## nadA (Quinolinate synthase), Mycobacterium tuberculosis

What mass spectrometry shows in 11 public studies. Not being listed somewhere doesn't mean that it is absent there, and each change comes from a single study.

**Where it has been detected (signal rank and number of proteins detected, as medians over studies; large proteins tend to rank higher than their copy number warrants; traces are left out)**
  cultured cells: rank 490 of 2000 (11 studies, middle half 380 to 640)

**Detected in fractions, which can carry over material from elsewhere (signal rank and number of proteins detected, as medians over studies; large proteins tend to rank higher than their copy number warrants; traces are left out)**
  cultured cells, culture medium: rank 230 of 780 (1 study)

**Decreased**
  Mycobacterium tuberculosis H37Rv cultured in Middlebrook 7H9 broth; DETA/NO (6 h) vs untreated: 3.1× (n=3)
  Mycobacterium tuberculosis H37Rv cultured in Middlebrook 7H9 broth; DETA/NO (20 h) vs untreated: 3.1× (n=3)
  cell lysate of Mycobacterium tuberculosis clinical isolate S169 cultures; acid stress pH 4.5 vs pH 6.5: 7.3× (n=3)